## Chlorocebus sabaeus Microtubule associated monooxygenase, calponin and LIM domain containing 1 (MICAL1)

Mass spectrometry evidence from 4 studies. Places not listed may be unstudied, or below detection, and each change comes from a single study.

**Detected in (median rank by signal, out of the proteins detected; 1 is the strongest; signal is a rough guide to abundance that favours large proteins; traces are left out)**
- Vero E6 cells: #2700 of 5100 (2 studies, 1200 to 4200)
- Vero E6 cells (Chlorocebus sabaeus with Severe acute respiratory syndrome coronavirus 2): #2800 of 4400 (3 studies, 2000 to 4100)
- COS-7 cells: #5000 of 7900 (1 study)